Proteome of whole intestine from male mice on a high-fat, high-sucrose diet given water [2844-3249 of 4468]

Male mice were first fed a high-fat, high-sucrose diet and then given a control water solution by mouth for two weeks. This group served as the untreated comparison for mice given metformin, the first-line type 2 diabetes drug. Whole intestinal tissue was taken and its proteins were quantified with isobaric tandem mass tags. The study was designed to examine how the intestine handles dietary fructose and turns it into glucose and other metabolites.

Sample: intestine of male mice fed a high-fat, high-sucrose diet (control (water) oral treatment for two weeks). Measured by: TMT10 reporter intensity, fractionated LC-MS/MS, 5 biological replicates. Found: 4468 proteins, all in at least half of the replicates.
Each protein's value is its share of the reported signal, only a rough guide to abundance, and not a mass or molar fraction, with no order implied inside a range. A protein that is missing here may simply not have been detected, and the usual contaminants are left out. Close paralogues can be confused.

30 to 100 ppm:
1110004F10Rik; Aars2; Abhd3; Acad10; Actn2; Actr1b; Agps; Aif1; Aldh1a2; Aldh1l2; Als2; Ampd2; Ank3; Ap3m1; Ap3s1; Aqr; Arfip2; Arhgap32; Armc1; Armc10; Asah2; Ascc3; Atp6v0a1; Atp6v1g1; Atp6v1h; Atp8b1; Atxn2; Aup1.
Aven; Bag1; Brk1; Bsdc1; Btnl1; Btnl2; Btrc; C1qbp; C2cd2l; Ca13; Calb2; Casz1; Cbr4; Cc2d1a; Cc2d1b; Ccdc25; Ccs; Cd36; Cd44; Cd47; Cdk18; Cdk9; Cep170b; Ces1; Cfl2; Chchd6; Chkb; Ciao1.
Cldn15; Clic4; Clic6; Cog6; Cog8; Cops3; Cops5; Cpsf3; Cr1l; Crb3; Csrp2; Ctbp2; Cul4a; Cutc; Cyba; Cygb; Cyp20a1; Cyp2c66; Cyp51a1; Dap; Dcaf11; Dclk1; Defa20; Dhcr7; Dnajb4; Dnph1; Dock1; Dop1b.
Dr1; Drg1; Ecsit; Edc4; Efemp1; Eif2d; Eif3k; Eipr1; Elmo3; Engase; Eogt; Epn1; Ergic1; Ero1b; Esrp1; F11r; Fabp5; Fadd; Fam114a1; Farp1; Farp2; Fat1; Fbln5; Fetub; Fibp; Foxred1; Fryl; Gal3st2.
Gapvd1; Gbp2b; Gcat; Gcc2; Gemin5; Gfm2; Ggct; Ghrl; Glrx; Gm1123; Gm21992; Gnl1; Gnpda1; Gnpda2; Gpaa1; Grk2; Gtf2a2; Gtf2i; Gtpbp8; Guca2b; H1-1; H2-T23; Hdac6; Hdhd2; Hexim1; Hnf1a; Hnrnph2; Hopx.
Hsd17b6; Hspa14; Hspb6; Iglc2; Ilkap; Impa2; Isoc2a; Itprid2; Jpt1; Keap1; Kiaa2013; Kin; Lamtor1; Ldhd; Lias; Lig1; Lratd2; Lrch3; Lsm3; Ltbp4; Luc7l; Lzic; Magi1; Map1lc3a; Map1s; Mapt; Mat2b; Mcmbp.
Mdp1; Med12; Mgat2; Mib1; Mien1; Mif; Mlycd; Mmaa; Mocs2; Mphosph6; Mrpl21; Mrpl22; Mrpl49; Mrpl53; Mrps10; Mrps24; Mrps25; Msh6; Msto1; Mtm1; Mtmr9; Mtpap; Muc3; Mup2; Mycbp; Myoz1; Nat10; Ncaph.
Ncbp2; Ndel1; Ndufa13; Ndufa3; Nectin2; Nedd4; Nek7; Nmnat3; Nop2; Npc2; Nr2f6; Nubp2; Nudt19; Nudt2; Nup133; Nup37; Nup88; Osbpl3; P4ha1; Paip2; Pak1ip1; Parva; Pcbd2; Pds5b; Pelo; Pelp1; Pex14; Phospho1.
Plekha6; Plekho2; Plgrkt; Pml; Pmpca; Pno1; Pof1b; Ppig; Ppp1cc; Ppp6r1; Prkar2b; Psme4; Ptp4a2; Ptpn2; Pttg1ip; Pygm; Splicing factor C9orf78 homolog (Q3TQI7); UPF0688 protein C1orf174 homolog (Q80WR5); Qsox1; Rab11fip1; Rab33b; Rab3gap1; Rab4a; Rabl3; Rad50; Rars2; Rbm22; Rbm7.
Rbmxl1; Rbpms; Rep15; Rere; Retreg3; Rexo2; Rhot1; Riok3; Rnf185; Rnf20; Rps28; Rps29; Rrm1; Rrp9; Saraf; Sart3; Saysd1; Scarb2; Scrn2; Sdc4; Sel1l; Serpina1e; Setd3; Setd7; Sgce; Sh3glb2; Sirt5; Slc25a13.
Slc35b2; Slc38a10; Slc5a11; Slc9a3; Slc9a3r2; Smarce1; Smpd4; Snx12; Snx4; Srek1; Srrm1; Srsf9; Srxn1; Stam; Stat3; Strbp; Strn4; Stx4; Sult6b2; Syap1; Syne2; Synj1; Synrg; Tamm41; Tbc1d10b; Tep1; Thoc7; Tinagl1.
Tm9sf3; Tmem70; Tmem9b; Tmx3; Tom1l2; Tomm5; Tprn; Tradd; Trappc9; Trir; Trmt5; Tsg101; Tstd1; Tut7; Txndc11; Ube2o; Ubl5; Ubxn6; Use1; Usp8; Vac14; Vamp3; Vav1; Vcpip1; Vmp1; Vps11; Vps51; Vtn.
Wapl; Wdr11; Wdr82; Wfs1; Wrnip1; Xpo7; Xrn1; Ythdc1; Ythdf1; Zc3h4; Znf622.

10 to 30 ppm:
Abhd12; Ak1; Alcam; Ankle2; Apoo; Araf; Arhgef7; Arid1b; Cdc42bpg; Cdk17; Clns1a; Csnk2a1; Cwc22; Denr; Erlec1; Exosc6; Gabpb1; Gadd45gip1; Glyr1; Gnpnat1; Hnmt; Inmt; Ints6; Irf6; Itga5; Lgals8; Lipt2; Mbp; Med23; Mms19.
Mob1b; Mrpl17; Mrpl4; Msh2; Myof; Nagk; Npy; Nr2c2ap; Nt5c3a; Nt5e; Pde5a; Ppfia1; Ppm1h; Ppp4r1; Prodh; Ptpn1; Rae1; Rap2c; Rbm27; Rcn2; Sccpdh; Sdr39u1; Slc30a10; Srp9; Thy1; Utp14a; Vps45; Xrcc6; Znfx1.